## cioA – Ubiquinol oxidase subunit I, cyanide insensitive in Pseudomonas putida

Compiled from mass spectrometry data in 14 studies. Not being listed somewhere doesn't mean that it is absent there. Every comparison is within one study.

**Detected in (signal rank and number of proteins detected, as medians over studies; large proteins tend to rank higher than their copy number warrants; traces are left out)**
• cultured cells  #1100 of 2100 (10 studies, middle half 810 to 1300)

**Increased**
• engineered Pseudomonas putida KT2440 strain 2162 cells; gacA deletion vs parent strain: 3.1-fold (n=4)
• engineered Pseudomonas putida KT2440 strain grown in M9 minimal medium; L-malate added to D-alanine vs D-alanine alone: 2.9-fold (n=3)
• Pseudomonas putida KT2440 wild-type strain cultures; acetate vs glucose as carbon source: 3.1-fold (n=3)
• cells of engineered Pseudomonas putida KT2440 strains; high sugar mixture vs glucose minimal medium, evolved strain LSM1: 5.3-fold (n=4)
• Pseudomonas putida KT2440 engineered strain 2595; 24 h vs 8 h in deepwell plates: 2.2-fold (n=3)
• Pseudomonas putida KT2440 engineered strain 2595; 48 h vs 8 h in deepwell plates: 3.1-fold (n=3)
• Pseudomonas putida KT2440 engineered strain 2595; 24 h vs 8 h in tubes: 3.5-fold (n=3)
• Pseudomonas putida KT2440 engineered strain 2595; 48 h vs 8 h in tubes: 3.7-fold (n=3)
• Pseudomonas putida KT2440 CRISPRi strains engineered for isoprenol production; CRISPRi PP_0368+PP_0528+PP_0812 vs control strain: 2.8-fold (n=3)
• Pseudomonas putida KT2440 CRISPRi strains engineered for isoprenol production; CRISPRi PP_0368+PP_0751+PP_0812+PP_0815 vs control strain: 3.4-fold (n=3)
• Pseudomonas putida KT2440 CRISPRi strains engineered for isoprenol production; CRISPRi PP_0368+PP_0751+PP_0812 vs control strain: 2.8-fold (n=3)
• Pseudomonas putida KT2440 CRISPRi strains engineered for isoprenol production; CRISPRi PP_0368+PP_0812+PP_0813+PP_0815 vs control strain: 4.1-fold (n=3); this study has 9 more such comparisons

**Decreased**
• membrane-enriched fraction of cultured Pseudomonas putida BIRD-1 ΔaepXVW mutant cells; 2-aminoethylphosphonate as sole phosphorus source vs low phosphate: 2-fold (n=3)
• Pseudomonas putida KT2440 strain HGL0496 cultured in M9 glucose medium; isoprenol vs no isoprenol: 2.1-fold (n=3)
• Pseudomonas putida KT2440 strain HGL0500 cultured in M9 glucose medium; isoprenol vs no isoprenol: 2-fold (n=3)
• Pseudomonas putida KT2440 wild-type cells carrying plasmid pTE518; 1 g/L isoprenol vs glucose: 1.6-fold (n=2)
• Pseudomonas putida KT2440 wild-type cells carrying plasmid pTE518; 2 g/L isoprenol vs glucose: 6.8-fold (n=2)